5567559 Histone H3 in Aedes aegypti

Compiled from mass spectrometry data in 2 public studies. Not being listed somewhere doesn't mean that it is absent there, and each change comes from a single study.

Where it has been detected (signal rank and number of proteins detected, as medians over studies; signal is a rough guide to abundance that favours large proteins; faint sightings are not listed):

Aag-2 cells (Aedes aegypti with Chikungunya virus)  rank 180 of 1300 (1 study)
testis (Aedes aegypti with Wolbachia pipientis)  rank 570 of 2400 (1 study)
Aag-2 cells  rank 450 of 1400 (1 study)

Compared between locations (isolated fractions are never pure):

Aedes aegypti; early embryo vs testis: 5× lower (n=3)